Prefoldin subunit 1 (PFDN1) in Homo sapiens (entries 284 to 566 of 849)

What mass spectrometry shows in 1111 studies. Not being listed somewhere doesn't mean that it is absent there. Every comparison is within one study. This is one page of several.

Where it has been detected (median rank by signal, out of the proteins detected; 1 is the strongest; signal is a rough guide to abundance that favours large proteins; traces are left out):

cancer cell lines | no. 1700 of 6900 (2 studies, 1600 to 1800)
myoblasts (Homo sapiens with Zika virus) | no. 1200 of 3300 (1 study)
LS1034 cells | no. 1800 of 7900 (1 study)
LOUCY cells | no. 1200 of 3600 (1 study)
NT2-D1 cells | no. 1400 of 4800 (1 study)
SKM-1 cells | no. 1600 of 6000 (1 study)
PL45 cells | no. 1000 of 2500 (1 study)
A549 cells (Homo sapiens with Severe acute respiratory syndrome coronavirus 2) | no. 1400 of 4500 (3 studies, 910 to 2300)
frontal lobe | no. 1100 of 3000 (1 study)
MCF7 and T47D cells | no. 1800 of 7400 (1 study)
lung | no. 1600 of 5800 (5 studies, 620 to 2500)
HMC3 cells | no. 1900 of 8100 (2 studies, 1800 to 2000)
pancreatic stellate cells | no. 670 of 1000 (1 study)
CFPAC-1 cells | no. 970 of 2200 (2 studies, 950 to 990)
HEL92.1.7 cells | no. 1600 of 5800 (1 study)
breast cell lines | no. 1000 of 2300 (1 study)
H4 neuroglioma cells | no. 1200 of 3500 (1 study)
MCF-7 cells | no. 1400 of 4700 (25 studies, middle half 970 to 1700)
brain microvascular endothelial cells | no. 1500 of 4900 (5 studies, 1200 to 1700)
patient-derived glioblastoma cells | no. 1300 of 4100 (1 study)
pancreatic neuroendocrine neoplasm | no. 1800 of 7000 (1 study)
induced neurons | no. 1700 of 6700 (4 studies, 820 to 2500)
pancreatic cancer cell lines | no. 1200 of 3500 (1 study)
CD34+ hematopoietic stem/progenitor cells | no. 1800 of 7000 (1 study)
RKO cells | no. 1500 of 5200 (7 studies, 910 to 3700)
tumor interstitial fluid | no. 1000 of 2200 (1 study)
middle temporal gyrus | no. 1200 of 3200 (1 study)
Caki-1 cells | no. 1000 of 2200 (3 studies, 850 to 1400)
HSB-2 cells | no. 1200 of 3300 (1 study)
1BR3-hTERT cells | no. 1800 of 7400 (1 study)
HMy2.C1R cells | no. 1900 of 7700 (1 study)
mesenchymal stem cells | no. 1800 of 7200 (2 studies, 1100 to 2600)
DKFZ-BT40 cells | no. 1600 of 5600 (1 study)
tear fluid | no. 1200 of 3000 (5 studies, 950 to 1400)
HaCaT cells | no. 1400 of 3900 (7 studies, 500 to 1400)
HPB-ALL cells | no. 1200 of 3200 (1 study)
hepatic progenitor cells | no. 1300 of 3400 (1 study)
Expi293F cells | no. 1300 of 3400 (1 study)
temporal lobe | no. 1300 of 3800 (1 study)
A549 cells | no. 1700 of 6200 (29 studies, middle half 1100 to 2700)
pericytes (Homo sapiens with Human immunodeficiency virus 1 with Severe acute respiratory syndrome coronavirus 2) | no. 1800 of 6500 (1 study)
HFFF-TERT fibroblasts (Homo sapiens with Vaccinia virus) | no. 1800 of 6900 (2 studies, 1400 to 2300)
neural stem cell spheroids | no. 1100 of 2600 (1 study)
RPE1 cells | no. 1300 of 3800 (4 studies, 640 to 1800)
AsPC-1 cells | no. 1400 of 4000 (3 studies, 1200 to 3500)
SaOS-2 cells | no. 1800 of 7000 (1 study)
sensorimotor cortex | no. 1200 of 3200 (1 study)
BxPC-3 cells | no. 1100 of 2400 (1 study)
ACHN cells | no. 1300 of 3400 (1 study)
JeKo-1 cells | no. 1600 of 5500 (1 study)
P12-ICHIKAWA cells | no. 1300 of 3300 (1 study)
2102Ep cells | no. 1200 of 3200 (1 study)
chronic lymphocytic leukemia cells | no. 1400 of 4000 (2 studies, 1000 to 1800)
HCT116 cells | no. 1600 of 5400 (31 studies, middle half 1300 to 2100)
neutrophils | no. 1200 of 2900 (3 studies, 480 to 1500)
KGN cells | no. 1400 of 4100 (3 studies, 1200 to 1800)
pancreatic islets | no. 1700 of 5800 (2 studies)
MO3.13 cells | no. 990 of 2000 (1 study)
bone marrow mesenchymal stromal cells | no. 1600 of 4800 (2 studies, 1000 to 2100)
endometrium | no. 1400 of 4000 (1 study)
SW480 cells | no. 1800 of 6700 (8 studies, middle half 960 to 2000)
lentoid bodies | no. 2100 of 8700 (1 study)
HFF-1 cells | no. 1500 of 4700 (4 studies, 770 to 2200)
monocytes | no. 1300 of 3400 (2 studies, 1100 to 1500)
HFFF-TERT fibroblasts | no. 1900 of 6900 (2 studies, 1300 to 2400)
MDA-MB-231-LM2 cells | no. 1700 of 5600 (1 study)
Capan-2 cells | no. 1100 of 2400 (3 studies, 1100 to 1200)
Ramos cells | no. 1500 of 4500 (5 studies, 1000 to 3800)
synovial membrane | no. 1900 of 7000 (1 study)
Hs 766T cells | no. 1100 of 2400 (2 studies, 1000 to 1200)
A549 cells (Homo sapiens with Influenza A virus) | no. 1900 of 7100 (4 studies, 1000 to 2500)
T47D cells | no. 1400 of 3800 (7 studies, 440 to 3700)
Huh7 xenograft tumor (Homo sapiens with Mus musculus) | no. 1500 of 4400 (1 study)
HFF-1 cells (Homo sapiens with Human betaherpesvirus 5) | no. 1600 of 5100 (1 study)
colon goblet cells | no. 1900 of 6800 (1 study)
MDA-MB-436 cells | no. 930 of 1600 (1 study)
HCT-15 cells | no. 1800 of 5900 (2 studies, 100 to 3400)
Huh7 cells | no. 2000 of 7400 (9 studies, middle half 860 to 3200)
iPSC-derived retinal pigment epithelium | no. 2000 of 7600 (1 study)
NCI-H2030 cells | no. 1700 of 5600 (2 studies, 610 to 2900)
cartilage chondrocytes | no. 1300 of 3100 (1 study)
cortical organoids | no. 1600 of 4900 (3 studies, 870 to 2100)
vertebra bone marrow | no. 1700 of 5400 (1 study)
AC16 cells (Homo sapiens with Severe acute respiratory syndrome coronavirus 2) | no. 1500 of 4400 (1 study)
dorsolateral prefrontal cortex | no. 1200 of 2800 (1 study)
BT40 cells | no. 1600 of 4600 (1 study)
iPS cells | no. 2000 of 7100 (2 studies, 1100 to 2800)
KM12 cells | no. 1900 of 6700 (1 study)
valve interstitial cells | no. 2000 of 7600 (1 study)
NCI-H660 cells | no. 2300 of 9500 (1 study)
SET-2 cells | no. 1800 of 5900 (1 study)
MOLT-16 cells | no. 1400 of 3400 (1 study)
Panc 10.05 cells | no. 1800 of 5500 (1 study)
ALL-SIL cells | no. 1400 of 3300 (1 study)
iPSC-derived podocytes | no. 1400 of 3400 (1 study)
blood serum | no. 870 of 1300 (1 study)
ovarian tumor | no. 2100 of 7300 (3 studies, 1500 to 2800)
low-grade serous ovarian carcinoma cell lines | no. 1800 of 5500 (1 study)
mature monocyte-derived dendritic cells (Homo sapiens with human herpesvirus 1) | no. 1500 of 3800 (1 study)
pheochromocytoma cells | no. 1500 of 3600 (1 study)
DKFZ-BT66 cells | no. 1800 of 5700 (1 study)
exocrine pancreas parenchyma | no. 1900 of 5900 (1 study)
PEER cells | no. 1400 of 3400 (1 study)
iPSC-derived neural cells | no. 2200 of 8300 (1 study)
neural stem cells | no. 2200 of 8400 (2 studies, 740 to 3700)
bone marrow leukemic blasts | no. 1100 of 2200 (1 study)
breast tumor | no. 1600 of 4500 (4 studies, 1300 to 1800)
platelets | no. 1500 of 3500 (5 studies, 1000 to 2300)
iPSC-derived astrocytes | no. 1900 of 6100 (2 studies, 1500 to 2400)
SUIT-2 cells | no. 1200 of 2300 (2 studies, 1100 to 1300)
HK-2 cells | no. 1700 of 4600 (2 studies, 680 to 2700)
LNCaP AI cells | no. 2100 of 6700 (1 study)
OKF6/TERT1 cells | no. 1600 of 4100 (1 study)
THP-1 cells (Homo sapiens with Semliki Forest virus) | no. 1800 of 4900 (1 study)
KG-1a cells | no. 1900 of 6000 (1 study)
1321N1 cells | no. 2600 of 11000 (1 study)
skull bone marrow | no. 1700 of 4300 (1 study)
H4 cells | no. 1800 of 5100 (1 study)
IMR-32 cells | no. 1400 of 3200 (1 study)
bone marrow plasma cells | no. 1800 of 4900 (2 studies, 1500 to 2100)
thymus | no. 1400 of 3100 (1 study)
HepG2 cells | no. 2000 of 6000 (20 studies, middle half 1600 to 2300)
KG-1 cells | no. 2000 of 6000 (1 study)
podocytes | no. 1300 of 2400 (1 study)
HFF-1 cells (Homo sapiens with Monkeypox virus) | no. 1400 of 3000 (1 study)
colorectal tumor | no. 2000 of 6100 (3 studies, 1700 to 2000)
giant cell tumor of bone cells | no. 2100 of 7000 (1 study)
SU-DIPGXIII cells | no. 1300 of 2600 (1 study)
liver sinusoidal endothelial cells | no. 2100 of 6800 (1 study)
SW620 cells | no. 2100 of 6700 (4 studies, 1200 to 4100)
trophoblast stem cells | no. 1800 of 5200 (2 studies, 1200 to 2500)
thyroid gland | no. 1600 of 4100 (2 studies, 1600 to 1700)
hepatocyte-like cells | no. 1500 of 3300 (1 study)
A431/CCKBR cells | no. 1500 of 3500 (1 study)
EGI-1 cells | no. 2000 of 5800 (1 study)
H226 cells | no. 1400 of 3100 (1 study)
brain | no. 1700 of 4500 (4 studies, 990 to 3500)
Huh-7 Lunet cells | no. 1300 of 2700 (1 study)
gastric cancer cell lines | no. 2200 of 7500 (1 study)
occipital artery | no. 1700 of 4200 (1 study)
AML cells | no. 2000 of 5800 (4 studies, 400 to 2800)
coronary artery smooth muscle cells | no. 1600 of 3600 (2 studies)
amygdala | no. 1100 of 1700 (1 study)
dental pulp stem cells | no. 1700 of 4400 (1 study)
fibroblastic foci | no. 1300 of 2700 (1 study)
monocyte-derived mature dendritic cells | no. 1600 of 3900 (1 study)
BT-474 cells | no. 2000 of 5800 (4 studies, 1100 to 3200)
embryonic stem cells | no. 2200 of 7100 (6 studies, 540 to 4600)
colon mucosa | no. 1700 of 4200 (1 study)
CD8+ CAR-T cells | no. 2100 of 6400 (1 study)
osteosarcoma cells | no. 2200 of 7100 (1 study)
ovary | no. 1600 of 3600 (2 studies, 1200 to 1900)
ERα-CALUX cells | no. 1800 of 4700 (1 study)
fibroblasts | no. 2200 of 6800 (5 studies, 1300 to 2400)
osteoblasts | no. 2200 of 7100 (1 study)
mature monocyte-derived dendritic cells | no. 1600 of 3800 (1 study)
adipocytes | no. 1600 of 3700 (2 studies, 1200 to 2000)
Caco-2 cells | no. 1900 of 5200 (5 studies, 1500 to 3300)
subcutaneous adipose tissue | no. 1700 of 3900 (3 studies, 1100 to 2000)
internal thoracic artery endothelial cells | no. 1400 of 3000 (1 study)
H1688 cells | no. 1200 of 2200 (1 study)
midbrain organoids | no. 1300 of 2500 (1 study)
heart left ventricle | no. 2000 of 5500 (3 studies, 990 to 2300)
hepatic stellate cells | no. 2100 of 6400 (1 study)
cervical squamous cell carcinoma cells | no. 2100 of 6300 (1 study)
skeletal muscle | no. 1200 of 2100 (5 studies, 680 to 1500)
iPSC-derived cardiac cells | no. 2200 of 6800 (1 study)
bronchial epithelial cells | no. 1600 of 3600 (2 studies, 490 to 2700)
Flp-In T-REx 293 cells | no. 2400 of 8300 (1 study)
SK-N-SH cells (Homo sapiens with West Nile virus) | no. 1500 of 3200 (1 study)
glioblastoma primary cells | no. 1500 of 3200 (1 study)
GP2d cells | no. 2100 of 6200 (1 study)
lung adenocarcinoma cells | no. 2300 of 7100 (2 studies, 640 to 3900)
HT-1080 cells | no. 2200 of 6600 (4 studies, 1200 to 3500)
high-grade glioma | no. 1600 of 3500 (2 studies, 1500 to 1700)
SW48 cells | no. 1600 of 3400 (1 study)
MRC-5 cells | no. 1800 of 4700 (2 studies, 870 to 2800)
HepAD38 cells | no. 1800 of 4400 (1 study)
articular chondrocytes | no. 2300 of 7200 (1 study)
PNT1A cells | no. 2000 of 5300 (1 study)
SK-N-SH cells (Homo sapiens with Japanese encephalitis virus) | no. 1500 of 3200 (1 study)
pancreatic β-like cell spheroids | no. 1300 of 2400 (1 study)
LM3 cells | no. 2000 of 5300 (1 study)
PeTa cells | no. 1600 of 3700 (1 study)
92-1 cells | no. 1500 of 2900 (1 study)
skin | no. 1700 of 4100 (6 studies, 1400 to 2600)
meningioma | no. 1300 of 2100 (1 study)
glioblastoma tumor | no. 1500 of 3100 (1 study)
gingival crevicular fluid (Homo sapiens with microbial community) | no. 1400 of 2500 (1 study)
choroid plexus organoids | no. 2200 of 6300 (1 study)
Caco-2 cells (Homo sapiens with Severe acute respiratory syndrome coronavirus 2) | no. 2000 of 5100 (4 studies, 1600 to 3300)
A549-hACE2 cells (Homo sapiens with Severe acute respiratory syndrome coronavirus 2) | no. 2200 of 6700 (1 study)
temporal artery | no. 1800 of 4200 (1 study)
mature monocyte-derived dendritic cells (Homo sapiens with human herpesvirus 2) | no. 1700 of 3800 (1 study)
premotor cortex | no. 1700 of 3700 (1 study)
skin mast cells | no. 1500 of 2900 (1 study)
iPSC-derived macrophages | no. 2000 of 5300 (3 studies, 1700 to 2100)
HSC-6 cells | no. 1600 of 3200 (1 study)
A-498 cells | no. 2000 of 5300 (2 studies, 1900 to 2100)
umbilical cord blood | no. 1300 of 2200 (1 study)
ACH-3P cells | no. 1400 of 2600 (1 study)
ARPE-19 cells | no. 2300 of 6600 (2 studies, 1400 to 3100)
esophagus | no. 1900 of 4600 (4 studies, 1100 to 2400)
colorectal cancer organoids | no. 2200 of 6300 (2 studies, 1800 to 2600)
liver | no. 2000 of 5000 (8 studies, middle half 1700 to 2800)
NALM-6 cells | no. 2500 of 8100 (1 study)
diffuse intrinsic pontine glioma cells | no. 1400 of 2600 (1 study)
HPAC cells | no. 1300 of 2200 (2 studies, 1300 to 1400)
stem cell-derived cerebral organoids | no. 2100 of 5600 (1 study)
LS180 cells | no. 2900 of 11000 (1 study)
cultured adipocytes | no. 2200 of 6000 (1 study)
A549-hACE2 cells | no. 2300 of 6700 (1 study)
IGROV1 cells | no. 2000 of 5200 (1 study)
fibroblasts (Homo sapiens with Murine respirovirus) | no. 2400 of 7300 (1 study)
SK-N-SH cells | no. 1600 of 3300 (1 study)
H292 cells | no. 1200 of 1700 (1 study)
epithelial cells | no. 1500 of 2900 (1 study)
adipose tissue mast cells | no. 1600 of 3000 (1 study)
naive T cells | no. 2100 of 5400 (1 study)
RCC4 cells | no. 2300 of 6300 (1 study)
temporal cortex | no. 2100 of 5300 (1 study)
fibroblasts (Homo sapiens with human cytomegalovirus) | no. 2300 of 6600 (1 study)
KM12SM cells | no. 2300 of 6700 (1 study)
SF188 cells | no. 1500 of 2800 (1 study)
H1944 cells | no. 1500 of 2700 (1 study)
TEX cells | no. 2400 of 6800 (1 study)
22Rv1 cells | no. 2000 of 5100 (7 studies, 400 to 3100)
HSMM-C3 cells | no. 1800 of 4100 (1 study)
monocyte-derived mature dendritic cells (Homo sapiens with Human alphaherpesvirus 1) | no. 1800 of 3900 (1 study)
glioma stem cells | no. 2700 of 8500 (2 studies, 1900 to 3400)
tumor | no. 2300 of 6200 (1 study)
monocyte-derived mature dendritic cells (Homo sapiens with Human alphaherpesvirus 2) | no. 1800 of 3900 (1 study)
infrarenal aorta | no. 1400 of 2300 (1 study)
pericytes (Homo sapiens with Severe acute respiratory syndrome coronavirus 2) | no. 2300 of 6500 (1 study)
Calu-3 cells | no. 2500 of 7400 (2 studies, 1500 to 3500)
HD-MB03 cells | no. 1900 of 4300 (2 studies, 1800 to 2000)
ReN-derived astrocytes | no. 1400 of 2300 (1 study)
SCC61 cells | no. 1700 of 3300 (1 study)
jejunal enteroids | no. 2400 of 6700 (1 study)
ChiPS4 cells | no. 1800 of 3900 (1 study)
iPSC-derived neurons | no. 2400 of 6600 (5 studies, 1000 to 3300)
SU.86.86 cells | no. 2700 of 7900 (1 study)
OV81.2 cells | no. 2500 of 7200 (1 study)
HFFF2 cells (Homo sapiens with Human betaherpesvirus 5) | no. 2500 of 6800 (1 study)
cerebral cortex | no. 1800 of 3700 (5 studies, 360 to 2000)
SK-HEP-1 cells | no. 1800 of 3600 (1 study)
myotubes | no. 1400 of 2300 (2 studies, 1400 to 1500)
OE19 cells | no. 1700 of 3200 (1 study)
SQ20B cells | no. 1700 of 3200 (1 study)
skeletal muscle myotubes | no. 1800 of 3600 (1 study)
honeycomb cyst airway | no. 1800 of 3500 (1 study)
memory T cells | no. 2300 of 5500 (1 study)
VCaP cells | no. 2400 of 6300 (2 studies, 2200 to 2600)
WPMY-1 cells | no. 1700 of 3100 (1 study)
GAMG cells | no. 2500 of 7000 (2 studies, 1100 to 4000)
A549 cells (Homo sapiens with Simian adenovirus Y25 with Severe acute respiratory syndrome coronavirus 2) | no. 2500 of 6400 (1 study)
WaGa cells (Homo sapiens with Merkel cell polyomavirus) | no. 2000 of 4200 (1 study)
aortic valve | no. 1900 of 3800 (1 study)
kidney cortex | no. 2400 of 6200 (1 study)
SCC-25 cells | no. 1800 of 3300 (1 study)
regulatory T cells | no. 1700 of 3100 (1 study)
small airway | no. 1600 of 2600 (1 study)
monocyte-derived macrophages | no. 2300 of 5700 (6 studies, 1100 to 2500)
A673 cells | no. 2500 of 6300 (1 study)
conventional CD4+ T cells | no. 1700 of 3000 (1 study)
pericytes | no. 2500 of 6500 (1 study)
foreskin fibroblasts | no. 1700 of 3000 (3 studies, 1000 to 2000)
testis | no. 2400 of 5700 (1 study)
ascending colon | no. 1500 of 2300 (1 study)
UPMD2 cells | no. 1800 of 3200 (1 study)
oral squamous cell carcinoma | no. 2100 of 4600 (1 study)
pancreatic cancer cells | no. 2600 of 7000 (2 studies, 2200 to 3100)
HFFF2 cells | no. 2600 of 6700 (1 study)
OECM-1 cells | no. 2600 of 6700 (1 study)
granulosa cells | no. 1900 of 3400 (3 studies, 1500 to 2000)
meninges | no. 1800 of 3100 (1 study)
pancreas | no. 2500 of 6200 (3 studies, 2100 to 2700)
JSQ-3 cells | no. 1800 of 3300 (1 study)
colorectal adenoma | no. 2300 of 5200 (2 studies, 2300 to 2400)
peripheral blood mononuclear cells | no. 2500 of 6100 (4 studies, 800 to 3200)
sperm | no. 2100 of 4000 (3 studies, 1100 to 5800)
OVCAR-8 cells | no. 2600 of 6300 (2 studies, 1500 to 3700)
tumor pericytes | no. 2400 of 5600 (1 study)